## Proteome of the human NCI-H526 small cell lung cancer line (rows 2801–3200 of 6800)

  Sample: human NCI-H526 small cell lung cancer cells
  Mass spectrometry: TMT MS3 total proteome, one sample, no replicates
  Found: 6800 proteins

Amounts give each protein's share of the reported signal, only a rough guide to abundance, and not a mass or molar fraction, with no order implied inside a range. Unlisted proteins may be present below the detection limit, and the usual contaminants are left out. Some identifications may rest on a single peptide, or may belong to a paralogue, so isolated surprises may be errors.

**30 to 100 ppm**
gene_name	protein_name
AAAS	Aladin
AAGAB	Alpha- and gamma-adaptin-binding protein p34
ABHD10	Palmitoyl-protein thioesterase ABHD10, mitochondrial
ABRAXAS2	BRISC complex subunit Abraxas 2
ACBD7	Acyl-CoA-binding domain-containing protein 7
ADA	Adenosine deaminase
AGAP3	Arf-GAP with GTPase, ANK repeat and PH domain-containing protein 3
AGPAT1	1-acyl-sn-glycerol-3-phosphate acyltransferase alpha
AGPAT3	1-acyl-sn-glycerol-3-phosphate acyltransferase gamma
AKAP13	A-kinase anchor protein 13
AKT1	RAC-alpha serine/threonine-protein kinase
ALG11	GDP-Man:Man(3)GlcNAc(2)-PP-Dol alpha-1,2-mannosyltransferase
ALG8	Dolichyl pyrophosphate Glc1Man9GlcNAc2 alpha-1,3-glucosyltransferase
ALG9	Alpha-1,2-mannosyltransferase ALG9
ANKRD27	Ankyrin repeat domain-containing protein 27
ANKRD52	Serine/threonine-protein phosphatase 6 regulatory ankyrin repeat subunit C
AP1M2	AP-1 complex subunit mu-2
APBB1	Amyloid beta precursor protein binding family B member 1
APBB2	Amyloid beta precursor protein binding family B member 2
ARFGAP3	ADP-ribosylation factor GTPase-activating protein 3
ARHGAP17	Rho GTPase-activating protein 17
ARHGAP4	Rho GTPase-activating protein 4
ARHGEF12	Rho guanine nucleotide exchange factor 12
ARID2	AT-rich interactive domain-containing protein 2
ARID4B	AT-rich interactive domain-containing protein 4B
ARL3	ADP-ribosylation factor-like protein 3
ARMC1	Armadillo repeat-containing protein 1
ARPC5L	Actin-related protein 2/3 complex subunit 5-like protein
ASF1A	Histone chaperone ASF1A
ATAD2B	ATPase family AAA domain-containing protein 2B
ATG12	Ubiquitin-like protein ATG12
ATP11C	Phospholipid-transporting ATPase IG
ATP2A1	Sarcoplasmic/endoplasmic reticulum calcium ATPase 1
ATP2C1	Calcium-transporting ATPase type 2C member 1
ATP6V0D1	V-type proton ATPase subunit d 1
AUP1	Lipid droplet-regulating VLDL assembly factor AUP1
BAG1	BAG family molecular chaperone regulator 1
BAG2	BAG family molecular chaperone regulator 2
BLOC1S1	Biogenesis of lysosome-related organelles complex 1 subunit 1
C18orf32	UPF0729 protein C18orf32
C2orf49	Ashwin
CALCOCO1	Calcium-binding and coiled-coil domain-containing protein 1
CAMK1D	Calcium/calmodulin-dependent protein kinase type 1D
CAMKMT	Calmodulin-lysine N-methyltransferase
CARMIL1	F-actin-uncapping protein LRRC16A
CAST	Calpastatin
CC2D1A	Coiled-coil and C2 domain-containing protein 1A
CCDC97	Coiled-coil domain-containing protein 97
CDC73	Parafibromin
CDK12	Cyclin-dependent kinase 12
CDKAL1	Threonylcarbamoyladenosine tRNA methylthiotransferase
CDKN1B	Cyclin-dependent kinase inhibitor 1B
CDS2	Phosphatidate cytidylyltransferase 2
CEBPG	CCAAT/enhancer-binding protein gamma
CENPH	Centromere protein H
CENPI	Centromere protein I
CEP131	Centrosomal protein of 131 kDa
CEP41	Centrosomal protein of 41 kDa
CEP43	Centrosomal protein 43
CEP97	Centrosomal protein of 97 kDa
CHAC2	Glutathione-specific gamma-glutamylcyclotransferase 2
CHCHD4	Mitochondrial intermembrane space import and assembly protein 40
CHEK2	Serine/threonine-protein kinase Chk2
CHID1	Chitinase domain-containing protein 1
CHMP1A	Charged multivesicular body protein 1a
CHRAC1	Chromatin accessibility complex protein 1
CKAP2	Cytoskeleton-associated protein 2
CLASRP	CLK4-associating serine/arginine rich protein
CLK3	Dual specificity protein kinase CLK3
CLNS1A	Methylosome subunit pICln
COG8	Conserved oligomeric Golgi complex subunit 8
COIL	Coilin
COMMD1	COMM domain-containing protein 1
CORO2B	Coronin-2B
CPEB4	Cytoplasmic polyadenylation element-binding protein 4
CPOX	Oxygen-dependent coproporphyrinogen-III oxidase, mitochondrial
CPVL	Probable serine carboxypeptidase CPVL
CSNK1A1	Casein kinase I isoform alpha
CSTF2T	Cleavage stimulation factor subunit 2 tau variant
CTAG1A	Cancer/testis antigen 1
CTIF	CBP80/20-dependent translation initiation factor
CTSH	Pro-cathepsin H
CWC27	Spliceosome-associated protein CWC27 homolog
CXorf38	Uncharacterized protein CXorf38
CYB5R4	Cytochrome b5 reductase 4
DCP2	m7GpppN-mRNA hydrolase
DCTD	Deoxycytidylate deaminase
DCTN5	Dynactin subunit 5
DFFA	DNA fragmentation factor subunit alpha
DHODH	Dihydroorotate dehydrogenase (quinone), mitochondrial
DNAJC12	DnaJ homolog subfamily C member 12
DR1	Protein Dr1
EGLN1	Egl nine homolog 1
EIF2D	Eukaryotic translation initiation factor 2D
EIF4E2	Eukaryotic translation initiation factor 4E type 2
EMC7	Endoplasmic reticulum membrane protein complex subunit 7
EML3	Echinoderm microtubule-associated protein-like 3
ERCC2	General transcription and DNA repair factor IIH helicase subunit XPD
ERLEC1	Endoplasmic reticulum lectin 1
ERMP1	Endoplasmic reticulum metallopeptidase 1
ESYT1	Extended synaptotagmin-1
ETHE1	Persulfide dioxygenase ETHE1, mitochondrial
EVL	Ena/VASP-like protein
EXOSC2	Exosome complex component RRP4
EXOSC4	Exosome complex component RRP41
EYA3	Protein phosphatase EYA3
F8A1	40-kDa huntingtin-associated protein
FADS1	Acyl-CoA (8-3)-desaturase
FAHD2B	Oxaloacetate tautomerase FAHD2B, mitochondrial
FAR1	Fatty acyl-CoA reductase 1
FBLL1	RNA 2'-O-methyltransferase FBLL1
FHL3	Four and a half LIM domains protein 3
FKBP2	Peptidyl-prolyl cis-trans isomerase FKBP2
FNBP1	Formin-binding protein 1
FOXK2	Forkhead box protein K2
FSD1L	FSD1-like protein
FUT8	Alpha-(1,6)-fucosyltransferase
FYTTD1	UAP56-interacting factor
GCC2	GRIP and coiled-coil domain-containing protein 2
GDAP2	Ganglioside-induced differentiation-associated protein 2
GET3	ATPase GET3
GET4	Golgi to ER traffic protein 4 homolog
GFM2	Ribosome-releasing factor 2, mitochondrial
GHDC	GH3 domain-containing protein
GLB1	Beta-galactosidase
GLB1L2	Beta-galactosidase-1-like protein 2
GLE1	mRNA export factor GLE1
GLS	Glutaminase kidney isoform, mitochondrial
GNAI3	Guanine nucleotide-binding protein G(i) subunit alpha-3
GNPAT	Dihydroxyacetone phosphate acyltransferase
GON7	EKC/KEOPS complex subunit GON7
GOPC	Golgi-associated PDZ and coiled-coil motif-containing protein
GPAA1	GPI-anchor transamidase component GPAA1
GPD1L	Glycerol-3-phosphate dehydrogenase 1-like protein
GTF2H1	General transcription factor IIH subunit 1
GTPBP6	Putative GTP-binding protein 6
HBS1L	HBS1-like protein
HDAC8	Histone deacetylase 8
HEXA	Beta-hexosaminidase subunit alpha
HPDL	4-hydroxyphenylpyruvate dioxygenase-like protein
HS2ST1	Heparan sulfate 2-O-sulfotransferase 1
HSF1	Heat shock factor protein 1
IAH1	Isoamyl acetate-hydrolyzing esterase 1 homolog
INPP5K	Inositol polyphosphate 5-phosphatase K
INSR	Insulin receptor
INTS9	Integrator complex subunit 9
ISCU	Iron-sulfur cluster assembly enzyme ISCU
ITCH	E3 ubiquitin-protein ligase Itchy homolog
ITGA2	Integrin alpha-2
IWS1	Protein IWS1 homolog
KATNA1	Katanin p60 ATPase-containing subunit A1
KDM6A	Lysine-specific demethylase 6A
KDSR	3-ketodihydrosphingosine reductase
KIF13B	Kinesin-like protein KIF13B
KIN	DNA/RNA-binding protein KIN17
KPNA1	Importin subunit alpha-5
KPNA4	Importin subunit alpha-3
KPNA6	Importin subunit alpha-7
KYAT1	Kynurenine--oxoglutarate transaminase 1
LAMTOR2	Ragulator complex protein LAMTOR2
LEO1	RNA polymerase-associated protein LEO1
LLGL2	LLGL scribble cell polarity complex component 2
LMAN1	Protein ERGIC-53
LRRC20	Leucine-rich repeat-containing protein 20
LRRC40	Leucine-rich repeat-containing protein 40
LRRC8D	Volume-regulated anion channel subunit LRRC8D
LSM12	Protein LSM12
LYN	Tyrosine-protein kinase Lyn
LYPLAL1	Lysophospholipase-like protein 1
MAGEA9	Melanoma-associated antigen 9
MAPK13	Mitogen-activated protein kinase 13
MARK3	MAP/microtubule affinity-regulating kinase 3
MAT2B	Methionine adenosyltransferase 2 subunit beta
MCEE	Methylmalonyl-CoA epimerase, mitochondrial
MCRIP1	Mapk-regulated corepressor-interacting protein 1
MDP1	Magnesium-dependent phosphatase 1
MECR	Enoyl-[acyl-carrier-protein] reductase, mitochondrial
MED24	Mediator of RNA polymerase II transcription subunit 24
MEMO1	Protein MEMO1
MICAL3	[F-actin]-monooxygenase MICAL3
MKRN2	E3 ubiquitin-protein ligase makorin-2
MLH1	DNA mismatch repair protein Mlh1
MLLT11	Protein AF1q
MPHOSPH6	M-phase phosphoprotein 6
MRM1	rRNA methyltransferase 1, mitochondrial
MRPL2	Large ribosomal subunit protein uL2m
MRPL20	Large ribosomal subunit protein bL20m
MRPL30	Large ribosomal subunit protein uL30m
MRPL35	Large ribosomal subunit protein bL35m
MRPL4	Large ribosomal subunit protein uL4m
MRPL41	Large ribosomal subunit protein mL41
MRPL50	Large ribosomal subunit protein mL50
MRPS2	Small ribosomal subunit protein uS2m
MRPS33	Small ribosomal subunit protein mS33
MRPS5	Small ribosomal subunit protein uS5m
MSH3	DNA mismatch repair protein Msh3
MTCH1	Mitochondrial carrier homolog 1
MTPAP	Poly(A) RNA polymerase, mitochondrial
MVB12A	Multivesicular body subunit 12A
MZT1	Mitotic-spindle organizing protein 1
NAA40	N-alpha-acetyltransferase 40
NACC1	Nucleus accumbens-associated protein 1
NADK2	NAD kinase 2, mitochondrial
NCAPD3	Condensin-2 complex subunit D3
NCEH1	Neutral cholesterol ester hydrolase 1
NCLN	BOS complex subunit NCLN
NCOR1	Nuclear receptor corepressor 1
NDRG1	Protein NDRG1
NDUFA4	Cytochrome c oxidase subunit NDUFA4
NDUFA6	NADH dehydrogenase [ubiquinone] 1 alpha subcomplex subunit 6
NDUFB5	NADH dehydrogenase [ubiquinone] 1 beta subcomplex subunit 5, mitochondrial
NDUFB7	NADH dehydrogenase [ubiquinone] 1 beta subcomplex subunit 7
NDUFS5	NADH dehydrogenase [ubiquinone] iron-sulfur protein 5
NDUFV3	NADH dehydrogenase [ubiquinone] flavoprotein 3, mitochondrial
NEB	Nebulin
NEK7	Serine/threonine-protein kinase Nek7
NELFA	Negative elongation factor A
NENF	Neudesin
NF1	Neurofibromin
NFKBIB	NF-kappa-B inhibitor beta
NFS1	Cysteine desulfurase
NFXL1	NF-X1-type zinc finger protein NFXL1
NGDN	Neuroguidin
NGLY1	Peptide-N(4)-(N-acetyl-beta-glucosaminyl)asparagine amidase
NKAP	NF-kappa-B-activating protein
NKAPD1	Uncharacterized protein NKAPD1
NOP10	H/ACA ribonucleoprotein complex subunit 3
NOS1AP	Carboxyl-terminal PDZ ligand of neuronal nitric oxide synthase protein
NOVA2	RNA-binding protein Nova-2
NPTN	Neuroplastin
NSMCE4A	Non-structural maintenance of chromosomes element 4 homolog A
NT5C2	Cytosolic purine 5'-nucleotidase
NUBP1	Cytosolic Fe-S cluster assembly factor NUBP1
NUDT2	Bis(5'-nucleosyl)-tetraphosphatase [asymmetrical]
NUF2	Kinetochore protein Nuf2
NVL	Nuclear valosin-containing protein-like
OPTN	Optineurin
OS9	Protein OS-9
OSBPL1A	Oxysterol-binding protein-related protein 1
OSBPL8	Oxysterol-binding protein-related protein 8
OSBPL9	Oxysterol-binding protein-related protein 9
OTUD7B	OTU domain-containing protein 7B
PAK5	Serine/threonine-protein kinase PAK 5
PAN3	PAN2-PAN3 deadenylation complex subunit PAN3
PARS2	Probable proline--tRNA ligase, mitochondrial
PCP4	Calmodulin regulator protein PCP4
PDCD10	Programmed cell death protein 10
PDE4DIP	Myomegalin
PECR	Peroxisomal trans-2-enoyl-CoA reductase
PGAM2	Phosphoglycerate mutase 2
PGP	Glycerol-3-phosphate phosphatase
PHKB	Phosphorylase b kinase regulatory subunit beta
PIGT	GPI-anchor transamidase component PIGT
PKN1	Serine/threonine-protein kinase N1
PLGRKT	Plasminogen receptor (KT)
PLPBP	Pyridoxal phosphate homeostasis protein
PMS2	Mismatch repair endonuclease PMS2
POLD2	DNA polymerase delta subunit 2
POLR1A	DNA-directed RNA polymerase I subunit RPA1
POLR1B	DNA-directed RNA polymerase I subunit RPA2
POLR1C	DNA-directed RNA polymerases I and III subunit RPAC1
POLR2I	DNA-directed RNA polymerase II subunit RPB9
POLR3E	DNA-directed RNA polymerase III subunit RPC5
POLRMT	DNA-directed RNA polymerase, mitochondrial
POP7	Ribonuclease P protein subunit p20
PPM1H	Protein phosphatase 1H
PPP1R8	Nuclear inhibitor of protein phosphatase 1
PPP2R5A	Serine/threonine-protein phosphatase 2A 56 kDa regulatory subunit alpha isoform
PPP3CA	Protein phosphatase 3 catalytic subunit alpha
PPP4R3A	Serine/threonine-protein phosphatase 4 regulatory subunit 3A
PPP6R1	Serine/threonine-protein phosphatase 6 regulatory subunit 1
PRDM10	PR domain zinc finger protein 10
PREPL	Prolyl endopeptidase-like
PREX1	Phosphatidylinositol 3,4,5-trisphosphate-dependent Rac exchanger 1 protein
PRKAA1	5'-AMP-activated protein kinase catalytic subunit alpha-1
PRKAA2	5'-AMP-activated protein kinase catalytic subunit alpha-2
PRKACA	cAMP-dependent protein kinase catalytic subunit alpha
PRKACB	cAMP-dependent protein kinase catalytic subunit beta
PRPF40B	Pre-mRNA-processing factor 40 homolog B
PSMB8	Proteasome subunit beta type-8
PSMB9	Proteasome subunit beta type-9
PSMD9	26S proteasome non-ATPase regulatory subunit 9
PSMG3	Proteasome assembly chaperone 3
PTPN12	Tyrosine-protein phosphatase non-receptor type 12
PUS3	tRNA pseudouridine(38/39) synthase
PXN	Paxillin
PYM1	Partner of Y14 and mago
RAB25	Ras-related protein Rab-25
RAB39A	Ras-related protein Rab-39A
RAB3A	Ras-related protein Rab-3A
RAP1A	Ras-related protein Rap-1A
RBFOX2	RNA binding protein fox-1 homolog 2
RBM22	Pre-mRNA-splicing factor RBM22
RERE	Arginine-glutamic acid dipeptide repeats protein
RIMOC1	RAB7A-interacting MON1-CCZ1 complex subunit 1
RING1	E3 ubiquitin-protein ligase RING1
RINT1	RAD50-interacting protein 1
RIOX1	Ribosomal oxygenase 1
RMND1	Required for meiotic nuclear division protein 1 homolog
RPA3	Replication protein A 14 kDa subunit
RPP30	Ribonuclease P protein subunit p30
RPTOR	Regulatory-associated protein of mTOR
RSRC1	Serine/Arginine-related protein 53
SACM1L	Phosphatidylinositol-3-phosphatase SAC1
SACS	Sacsin
SAMD1	Sterile alpha motif domain-containing protein 1
SAP30BP	SAP30-binding protein
SARM1	NAD(+) hydrolase SARM1
SCAMP2	Secretory carrier-associated membrane protein 2
SCYL2	SCY1-like protein 2
SDE2	Splicing regulator SDE2
SDHD	Succinate dehydrogenase [ubiquinone] cytochrome b small subunit, mitochondrial
SEC14L2	SEC14-like protein 2
SEH1L	Nucleoporin SEH1
SELENOH	Selenoprotein H
SELENOS	Selenoprotein S
SERINC1	Serine incorporator 1
SERPINB9	Serpin B9
SLC25A15	Mitochondrial ornithine transporter 1
SMAD2	Mothers against decapentaplegic homolog 2
SMARCA2	SWI/SNF-related matrix-associated actin-dependent regulator of chromatin subfamily A member 2
SNAPIN	SNARE-associated protein Snapin
SNRNP27	U4/U6.U5 small nuclear ribonucleoprotein 27 kDa protein
SNX9	Sorting nexin-9
SPART	Spartin
SPATS2	Spermatogenesis-associated serine-rich protein 2
SPCS3	Signal peptidase complex subunit 3
SPTBN4	Spectrin beta chain, non-erythrocytic 4
SPTLC1	Serine palmitoyltransferase 1
SRC	Proto-oncogene tyrosine-protein kinase Src
STOML2	Stomatin-like protein 2, mitochondrial
STRN	Striatin
STX5	Syntaxin-5
STX7	Syntaxin-7
STXBP3	Syntaxin-binding protein 3
SUGP1	SURP and G-patch domain-containing protein 1
SUMO1	Small ubiquitin-related modifier 1
SYNGR2	Synaptogyrin-2
TACC2	Transforming acidic coiled-coil-containing protein 2
TAF2	Transcription initiation factor TFIID subunit 2
TAF4	Transcription initiation factor TFIID subunit 4
TAF9	Transcription initiation factor TFIID subunit 9
TBC1D22A	TBC1 domain family member 22A
TDP2	Tyrosyl-DNA phosphodiesterase 2
TEX264	Testis-expressed protein 264
THEM6	Protein THEM6
THG1L	Probable tRNA(His) guanylyltransferase
THTPA	Thiamine-triphosphatase
THUMPD3	tRNA (guanine(6)-N(2))-methyltransferase THUMP3
TIMM50	Mitochondrial import inner membrane translocase subunit TIM50
TMED7	Transmembrane emp24 domain-containing protein 7
TMEM109	Voltage-gated monoatomic cation channel TMEM109
TMEM126A	Transmembrane protein 126A
TMEM165	Putative divalent cation/proton antiporter TMEM165
TMEM209	Transmembrane protein 209
TMEM214	Transmembrane protein 214
TMOD3	Tropomodulin-3
TRAF2	TNF receptor-associated factor 2
TRAFD1	TRAF-type zinc finger domain-containing protein 1
TRAPPC12	Trafficking protein particle complex subunit 12
TRAPPC6B	Trafficking protein particle complex subunit 6B
TRIP13	Pachytene checkpoint protein 2 homolog
TRNAU1AP	tRNA selenocysteine 1-associated protein 1
TRPC4AP	Short transient receptor potential channel 4-associated protein
TSC1	Hamartin
TSR2	Pre-rRNA-processing protein TSR2 homolog
TTC4	Tetratricopeptide repeat protein 4
TXNDC9	Thioredoxin domain-containing protein 9
UBP1	Upstream-binding protein 1
UBQLN1	Ubiquilin-1
UBQLN2	Ubiquilin-2
UBR3	E3 ubiquitin-protein ligase UBR3
UCHL3	Ubiquitin carboxyl-terminal hydrolase isozyme L3
UNC13B	Protein unc-13 homolog B
UNG	Uracil-DNA glycosylase
UQCC1	Ubiquinol-cytochrome c reductase complex assembly factor 1
UTP4	U3 small nucleolar RNA-associated protein 4 homolog
VAV2	Guanine nucleotide exchange factor VAV2
VAV3	Guanine nucleotide exchange factor VAV3
VCPIP1	Deubiquitinating protein VCPIP1
VLDLR	Very low-density lipoprotein receptor
VPS26A	Vacuolar protein sorting-associated protein 26A
VPS33A	Vacuolar protein sorting-associated protein 33A
VPS4A	Vacuolar protein sorting-associated protein 4A
VPS52	Vacuolar protein sorting-associated protein 52 homolog
WAC	WW domain-containing adapter protein with coiled-coil
WDR44	WD repeat-containing protein 44
WDR45	WD repeat domain phosphoinositide-interacting protein 4
WDR47	WD repeat-containing protein 47
WDR7	WD repeat-containing protein 7
WDR75	WD repeat-containing protein 75
XYLB	Xylulose kinase
ZBTB8OS	Protein archease
ZC3H13	Zinc finger CCCH domain-containing protein 13
ZFYVE19	Abscission/NoCut checkpoint regulator
ZKSCAN1	Zinc finger protein with KRAB and SCAN domains 1
ZNF143	Zinc finger protein 143
ZNF330	Zinc finger protein 330
ZNF629	Zinc finger protein 629
ZWILCH	Protein zwilch homolog